**ZNF512 – Zinc finger protein 512 in Homo sapiens [Q96ME7] (entries 1 to 212 of 636)**

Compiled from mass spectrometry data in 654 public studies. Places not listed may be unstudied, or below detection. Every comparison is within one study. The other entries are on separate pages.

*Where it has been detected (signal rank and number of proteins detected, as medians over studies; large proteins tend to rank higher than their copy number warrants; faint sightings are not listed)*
NB1 cells | no. 270 of 8300 (2 studies, 95 to 450)
LGG275 astrocytoma cells | no. 220 of 5300 (1 study)
D283 Med cells | no. 460 of 9600 (1 study)
brain organoids (Homo sapiens with Oropouche virus) | no. 350 of 5200 (1 study)
iPSC-derived neural cells | no. 540 of 8300 (1 study)
neurons | no. 500 of 5800 (1 study)
KCNR cells | no. 630 of 8700 (1 study)
kidney cortex | no. 210 of 960 (1 study)
SK-N-BE(2) cells | no. 540 of 5600 (1 study)
cortical plate | no. 400 of 2600 (1 study)
B cells | no. 540 of 4400 (2 studies, 190 to 880)
MAST109 cells | no. 840 of 8700 (1 study)
iPSC-derived neuronal cells | no. 790 of 7600 (1 study)
telencephalic organoids | no. 700 of 5900 (1 study)
medulloblastoma tumor | no. 830 of 8300 (1 study)
CD34+ hematopoietic stem/progenitor cells | no. 770 of 7000 (1 study)
double-positive cells | no. 720 of 5800 (1 study)
pluripotent stem cell-derived neurons | no. 650 of 4100 (1 study)
SK-N-BE(2) cells (Homo sapiens with Human alphaherpesvirus 3) | no. 820 of 5600 (1 study)
Flp-In T-REx 293 cells | no. 1000 of 8300 (1 study)
Merkel cell carcinoma xenograft tumor (Homo sapiens with Mus musculus) | no. 1200 of 11000 (1 study)
cortical organoids | no. 820 of 4900 (4 studies, 590 to 1100)
skin tumor | no. 1000 of 6500 (1 study)
lentoid bodies | no. 1200 of 8700 (1 study)
endothelial colony forming cells | no. 1200 of 8300 (1 study)
head and neck squamous cell carcinoma tumor | no. 1300 of 9200 (1 study)
skeletal muscle fibers | no. 580 of 1900 (4 studies, 180 to 2100)
anterior lens capsule | no. 1000 of 5500 (1 study)
RH36 cells | no. 890 of 4300 (1 study)
thymus | no. 760 of 3100 (1 study)
cardiac microtissues | no. 750 of 2800 (1 study)
induced neurons | no. 1100 of 5900 (5 studies, 900 to 4100)
naive T cells | no. 1100 of 5400 (1 study)
AML blasts | no. 1100 of 5800 (2 studies, 910 to 1300)
TT cells | no. 1300 of 8100 (1 study)
CD4+CCR6+ T cells | no. 1100 of 5000 (1 study)
mobilized peripheral blood CD34+ cells | no. 1400 of 8300 (1 study)
ventricular zone | no. 780 of 2600 (1 study)
peripheral blood leukemia cells | no. 1200 of 5600 (3 studies, 1100 to 1400)
CD4+ T cells | no. 1400 of 7700 (3 studies, 1300 to 2600)
neural progenitor cells | no. 1300 of 6500 (4 studies, 900 to 1500)
SaOS-2 cells | no. 1400 of 7000 (1 study)
naive B cells | no. 940 of 3300 (2 studies, 820 to 1100)
SEM cells | no. 1500 of 8100 (1 study)
midbrain organoids | no. 1300 of 6300 (1 study)
JeKo-1 cells | no. 1200 of 5500 (1 study)
KYSE-270 cells | no. 1500 of 8300 (1 study)
peripheral blood AML blasts | no. 1300 of 5500 (1 study)
regulatory T cells | no. 960 of 3100 (1 study)
NBL-S cells | no. 1100 of 3900 (1 study)
kidney organoids | no. 1100 of 3800 (2 studies, 580 to 1600)
RC-K8 cells | no. 1600 of 7800 (1 study)
retinal pigment epithelium | no. 1500 of 7100 (1 study)
conventional CD4+ T cells | no. 980 of 3000 (1 study)
cortical neurons | no. 840 of 2200 (1 study)
CD34+ bone marrow cells | no. 1200 of 4100 (1 study)
SK-N-SH cells (Homo sapiens with Severe acute respiratory syndrome coronavirus 2) | no. 1200 of 4600 (1 study)
CD3+ T cells | no. 1000 of 3100 (1 study)
A549 cells (Homo sapiens with Influenza A virus) | no. 1700 of 8600 (3 studies, 1200 to 3800)
differentiated neurons | no. 1000 of 3200 (1 study)
SK-HEP-1 cells | no. 1100 of 3600 (1 study)
SH-SY5Y cells | no. 1600 of 7300 (14 studies, middle half 860 to 2300)
iPSC-derived cardiac cells | no. 1500 of 6800 (1 study)
BE(2)-C cells | no. 1700 of 7400 (1 study)
neuroblastoma cells | no. 1000 of 2700 (2 studies, 840 to 1200)
spleen | no. 1100 of 3200 (1 study)
iPSC-derived neurons | no. 1600 of 6800 (6 studies, 810 to 2600)
Jurkat cells | no. 1600 of 6200 (11 studies, middle half 1400 to 2500)
memory T cells | no. 1500 of 5500 (1 study)
differentiated SH-SY5Y cells | no. 730 of 1300 (1 study)
RD cells (Homo sapiens with Enterovirus A71) | no. 1000 of 2600 (1 study)
peripheral blood mononuclear cells | no. 1600 of 6100 (4 studies, 870 to 2200)
tumor | no. 1600 of 6200 (1 study)
peripheral blood leukocytes | no. 1300 of 4100 (1 study)
leukemic stem/progenitor cells | no. 1800 of 7800 (1 study)
iPSC-derived cardioids | no. 1400 of 4600 (1 study)
cerebral organoids | no. 1600 of 6100 (7 studies, 610 to 2000)
diffuse intrinsic pontine glioma cells | no. 1100 of 2600 (1 study)
NALM-6 cells | no. 1900 of 8100 (1 study)
stem cell-derived cerebral organoids | no. 1600 of 5600 (1 study)
MO3.13 cells | no. 1100 of 2400 (2 studies, 640 to 1500)
COR-L24 cells | no. 2000 of 8500 (1 study)
NCI-H660 cells | no. 2100 of 9500 (1 study)
astrocytes (Homo sapiens with Severe acute respiratory syndrome coronavirus 2) | no. 1600 of 5600 (1 study)
KBM-7 cells | no. 1900 of 7500 (1 study)
SK-N-SH cells | no. 1300 of 3300 (1 study)
ARPE-19 cells | no. 2000 of 8300 (1 study)
CD8+ T cells | no. 1100 of 2400 (2 studies, 890 to 1300)
iPSC-derived cortical neurons | no. 1700 of 5500 (2 studies, 920 to 2400)
iPSC-derived cardiomyocytes | no. 2100 of 8500 (2 studies, 1700 to 2600)
Expi293F cells | no. 1400 of 3400 (1 study)
retina | no. 1500 of 4100 (2 studies, 1400 to 1600)
LS180 cells | no. 2400 of 11000 (1 study)
TIG-3 cells | no. 1900 of 6700 (1 study)
germinal vesicle oocytes | no. 1800 of 6000 (1 study)
iPSC-derived astrocytes | no. 1900 of 6800 (4 studies, 1400 to 4200)
craniopharyngioma | no. 1400 of 3600 (1 study)
SK-N-SH cells (Homo sapiens with Japanese encephalitis virus) | no. 1300 of 3200 (1 study)
neural stem cells | no. 2200 of 8400 (2 studies, 1700 to 2600)
AML cells | no. 1800 of 6000 (3 studies, 1800 to 4400)
PNT1A cells | no. 1800 of 5300 (1 study)
iPSC-derived dopaminergic neurons | no. 2300 of 8800 (1 study)
astrocytes (Homo sapiens with Human immunodeficiency virus 1 with Severe acute respiratory syndrome coronavirus 2) | no. 1800 of 5600 (1 study)
tumor pericytes | no. 1800 of 5600 (1 study)
breast | no. 1500 of 3900 (2 studies, 1300 to 1800)
ERα-CALUX cells | no. 1700 of 4700 (1 study)
umbilical cord blood | no. 1200 of 2200 (1 study)
Mast97 cells | no. 2300 of 8700 (1 study)
C3A cells | no. 1500 of 3400 (1 study)
OVSAHO cells | no. 1800 of 5000 (1 study)
medulloblastoma | no. 2200 of 7700 (2 studies, 800 to 3600)
embryoid bodies | no. 2100 of 7200 (1 study)
MDA-MB-468 cells | no. 2700 of 11000 (1 study)
Burkitt lymphoma tumor | no. 1800 of 4900 (1 study)
Kasumi-1 cells | no. 2000 of 5900 (1 study)
HEK293 cells | no. 2200 of 7000 (33 studies, middle half 1800 to 2600)
P12-ICHIKAWA cells | no. 1500 of 3300 (1 study)
OVCAR-3 cells | no. 2400 of 8700 (2 studies, 1700 to 3200)
1321N1 cells | no. 2700 of 11000 (1 study)
synovial membrane | no. 2200 of 7000 (1 study)
iPSC-derived myoblasts | no. 2000 of 5700 (1 study)
brain | no. 2000 of 5700 (2 studies, 1800 to 2300)
iPSC-derived retinal pigment epithelium | no. 2300 of 7600 (1 study)
blood neutrophils | no. 1700 of 4000 (5 studies, 1400 to 2300)
EBC-1 cells | no. 2300 of 7100 (1 study)
astrocytes | no. 2100 of 5600 (1 study)
ovarian tumor | no. 2400 of 7300 (3 studies, 1700 to 3400)
293T cells | no. 2400 of 7600 (1 study)
RS4;11 cells | no. 2100 of 5800 (1 study)
PSN1 cells | no. 2600 of 8900 (1 study)
proximal tubular epithelial cells | no. 2200 of 6400 (1 study)
articular chondrocytes | no. 2400 of 7200 (1 study)
HEL92.1.7 cells | no. 2100 of 5800 (1 study)
SK-N-SH cells (Homo sapiens with West Nile virus) | no. 1600 of 3200 (1 study)
embryonic stem cells | no. 2400 of 7200 (5 studies, 1400 to 3200)
HAP1 cells | no. 2400 of 7100 (10 studies, middle half 1900 to 2700)
293T cells (Homo sapiens with Severe acute respiratory syndrome coronavirus 2) | no. 2500 of 7600 (1 study)
SW620 cells | no. 2400 of 6800 (3 studies, 1600 to 3000)
breast tumor | no. 2000 of 4600 (3 studies, 1500 to 2700)
iPSC-derived astrocytes (Homo sapiens with JC polyomavirus) | no. 2500 of 7600 (1 study)
U937 cells | no. 2300 of 6100 (4 studies, 1600 to 2400)
SK-N-BE(2)-C cells | no. 2000 of 4700 (1 study)
fibroblasts (Homo sapiens with Murine respirovirus) | no. 2500 of 7300 (1 study)
stem cell-derived cardiomyocyte aggregates | no. 1800 of 4000 (1 study)
KG-1a cells | no. 2300 of 6000 (1 study)
neutrophils | no. 1900 of 4100 (2 studies, 1600 to 2100)
liver sinusoidal endothelial cells | no. 2400 of 6800 (1 study)
HSMM-C3 cells | no. 1900 of 4100 (1 study)
prostate tumor orthograft (Homo sapiens with Mus musculus) | no. 1600 of 3000 (1 study)
RKO cells | no. 2500 of 7000 (5 studies, 2000 to 3200)
cerebellum | no. 1800 of 3800 (3 studies, 1700 to 2100)
RD cells | no. 2600 of 7700 (2 studies, 2100 to 3100)
MM.1S cells | no. 2200 of 5400 (3 studies, 1900 to 3300)
U1 cells (Homo sapiens with Human immunodeficiency virus 1) | no. 2400 of 6400 (1 study)
prostate cancer cells | no. 2900 of 9600 (1 study)
Huh7 cells (Homo sapiens with Severe acute respiratory syndrome coronavirus 2) | no. 2300 of 5900 (2 studies, 1400 to 3200)
iPSC-derived podocytes | no. 1700 of 3400 (1 study)
NCI-H929 cells | no. 2800 of 8500 (1 study)
HL-60 cells | no. 2200 of 5500 (4 studies, 2100 to 2600)
RCC4 cells | no. 2400 of 6300 (1 study)
endometrium | no. 1900 of 4000 (1 study)
PLB-985 cells | no. 2300 of 5900 (1 study)
SET-2 cells | no. 2300 of 5900 (1 study)
MD55A3 cells | no. 2700 of 7700 (1 study)
induced regulatory T cells | no. 1800 of 3500 (1 study)
skin-derived mast cells | no. 2000 of 4100 (1 study)
HLE-B3 cells | no. 2100 of 4600 (1 study)
SW480 and SW620 cells | no. 1900 of 3700 (1 study)
glioma stem cells | no. 2600 of 7000 (3 studies, 2200 to 2700)
ME-1 cells | no. 2300 of 5800 (1 study)
MEG-01 cells | no. 2600 of 7300 (2 studies, 1800 to 3500)
iPSC-derived midbrain dopaminergic neurons | no. 2600 of 6800 (2 studies, 1300 to 3900)
SKM-1 cells | no. 2400 of 6000 (1 study)
THP-1 cells | no. 2400 of 6100 (10 studies, middle half 2000 to 2900)
BT-549 cells | no. 2700 of 7500 (1 study)
ovarian carcinoma | no. 2100 of 4400 (1 study)
induced pluripotent stem cells | no. 2800 of 7700 (14 studies, middle half 2100 to 3400)
MEL202 R625G-DEG cells | no. 2800 of 7900 (1 study)
neuroepithelial stem cells | no. 1800 of 3200 (1 study)
SIG-M5 cells | no. 2400 of 5800 (1 study)
KMS-34 cells | no. 2200 of 4700 (1 study)
SU.86.86 cells | no. 2800 of 7900 (1 study)
SW480 cells | no. 2600 of 6900 (7 studies, 2000 to 4800)
1BR3-hTERT cells | no. 2700 of 7400 (1 study)
K562 cells | no. 2600 of 6500 (16 studies, middle half 2000 to 2900)
H460 cells | no. 2600 of 6500 (1 study)
U2OS cells | no. 2600 of 6500 (12 studies, middle half 2000 to 2900)
HEK293T cells | no. 2400 of 5700 (30 studies, middle half 1800 to 3000)
HT-1080 cells | no. 2900 of 8500 (2 studies, 2900 to 3000)
pericytes | no. 2600 of 6500 (1 study)
glioblastoma tumor | no. 1800 of 3100 (1 study)
T-REx-293 cells | no. 2700 of 7100 (2 studies, 2600 to 2800)
A549 cells | no. 2700 of 6900 (21 studies, middle half 2300 to 3400)
ML-2 cells | no. 2500 of 5800 (1 study)
metastatic pancreatic ductal adenocarcinoma tumor | no. 2700 of 7000 (1 study)
cartilage chondrocytes | no. 1800 of 3100 (1 study)
SK-MEL-28 cells | no. 3400 of 11000 (1 study)
IGROV1 cells | no. 2400 of 5200 (1 study)
PEO1 cells | no. 2600 of 6300 (1 study)
OCI-Ly1 cells | no. 3000 of 7900 (1 study)
pluripotent stem cells | no. 2500 of 5600 (1 study)
adrenal gland | no. 2800 of 6900 (2 studies, 2700 to 2900)
Ewing sarcoma xenograft tumors (Homo sapiens with Mus musculus) | no. 2500 of 5600 (1 study)
SK-OV-3 cells | no. 2100 of 3900 (2 studies, 1500 to 2700)
OCI cells | no. 1700 of 2600 (1 study)
THP-1 cells (Homo sapiens with Semliki Forest virus) | no. 2400 of 4900 (1 study)
Huh7 cells (Homo sapiens with MERS coronavirus) | no. 2800 of 6900 (1 study)
HepG2 cells | no. 3000 of 7700 (13 studies, middle half 2500 to 3300)
kidney tubules | no. 2400 of 5000 (1 study)
brainstem organoids | no. 1900 of 3000 (1 study)
NIH:OVCAR-3 cells | no. 2400 of 4900 (1 study)
glioblastoma cells | no. 2900 of 7200 (3 studies, 2800 to 4000)